## Oxsm, 3-oxoacyl-[acyl-carrier-protein] synthase, mitochondrial in Rattus norvegicus [G3V6R7]

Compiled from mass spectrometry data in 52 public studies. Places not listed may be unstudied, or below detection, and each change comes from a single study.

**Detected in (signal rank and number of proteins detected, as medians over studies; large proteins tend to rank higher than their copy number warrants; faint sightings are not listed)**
NR8383 cells	rank 920 of 6000 (1 study)
left ventricle	rank 930 of 5400 (1 study)
right ventricle	rank 980 of 5300 (1 study)
right atrium	rank 1000 of 5700 (1 study)
left atrium	rank 1100 of 5600 (1 study)
heart	rank 1100 of 4200 (9 studies, middle half 940 to 1300)
atrial cardiomyocytes	rank 1300 of 4400 (1 study)
heart left ventricle	rank 1200 of 3300 (4 studies, 610 to 1300)
kidney tubules	rank 1700 of 5900 (1 study)
kidney	rank 1900 of 7300 (3 studies, 1800 to 2500)
bone marrow mesenchymal stromal cells	rank 2000 of 7300 (1 study)
frontal cortex	rank 2100 of 5800 (2 studies, 1800 to 2400)
liver	rank 1800 of 3700 (7 studies, 1300 to 2200)
medial amygdala	rank 2000 of 4500 (1 study)
medial prefrontal cortex	rank 2000 of 4500 (1 study)
glomerulus	rank 2500 of 6200 (1 study)
nucleus accumbens	rank 2500 of 5900 (2 studies, 2000 to 3000)
spinal cord	rank 2700 of 6700 (2 studies, 1900 to 3500)
INS-1E cells	rank 3400 of 10000 (1 study)
R28 cells	rank 2200 of 4200 (1 study)
brain	rank 2700 of 5700 (2 studies, 2000 to 3400)
hippocampus	rank 2600 of 5200 (6 studies, 1800 to 3900)
submandibular gland	rank 2500 of 4700 (1 study)
neocortex	rank 2100 of 3300 (1 study)
cardiomyocytes	rank 2800 of 5500 (1 study)
cerebellar white matter	rank 2800 of 4900 (1 study)
neurointermediate lobe of pituitary	rank 3400 of 7400 (2 studies, 3100 to 3700)
skeletal muscle	rank 2300 of 3400 (1 study)
cerebellum molecular layer	rank 3000 of 5100 (1 study)
INS-1 cells	rank 3100 of 5000 (1 study)
trigeminal ganglion	rank 3300 of 4800 (1 study)
cortical neurons	rank 3200 of 4700 (1 study)
cultured neuronal cells	rank 4300 of 6300 (1 study)

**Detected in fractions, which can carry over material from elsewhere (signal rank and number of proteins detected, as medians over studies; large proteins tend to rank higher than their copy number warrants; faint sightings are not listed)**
frontal cortex, synaptosomes	rank 1200 of 6700 (1 study)
INS-1E cells, membranes	rank 2100 of 9300 (1 study)

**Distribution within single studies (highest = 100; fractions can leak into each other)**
kidney 100, skeletal muscle 54, testis 26, lung 25
fractions of INS-1E cells: membranes 100, whole 53, nucleus 20

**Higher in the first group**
3 days of differentiation vs undifferentiated myoblasts — membrane-enriched fraction of rat L6 myoblast cell line differentiated into myotubes — 1.5x (n=3)
7-day myotubes vs undifferentiated myoblasts — membrane-enriched fraction of rat L6 myoblast cell line differentiated into myotubes — 2.1x (n=3)

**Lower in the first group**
Tbx18 transduction vs GFP transduction — neonatal rat ventricular myocytes in culture — 1.4x (n=5)

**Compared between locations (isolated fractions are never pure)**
membrane fraction vs total lysate — Rattus norvegicus INS-1E cells — 1.5x higher (n=3)
nucleus vs total lysate — Rattus norvegicus INS-1E cells — 2.8x lower (n=3)
tubules vs glomeruli, after ex vivo perifusion — Rattus norvegicus — 2.5x higher (n=3)
lung vs kidney — Rattus norvegicus — 4x lower (n=4)
testis vs kidney — Rattus norvegicus — 3.7x lower (n=4)